rps10 Small ribosomal subunit protein eS10 in Xenopus laevis

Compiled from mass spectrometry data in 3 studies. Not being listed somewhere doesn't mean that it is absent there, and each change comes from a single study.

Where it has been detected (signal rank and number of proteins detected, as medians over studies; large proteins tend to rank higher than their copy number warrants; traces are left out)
• animal cap blastomeres; rank 35 of 740 (1 study)
• oocytes; rank 1400 of 5100 (1 study)

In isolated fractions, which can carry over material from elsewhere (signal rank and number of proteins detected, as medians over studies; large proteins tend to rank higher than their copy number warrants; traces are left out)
• egg extract, sucrose gradient fraction; rank 110 of 2000 (1 study)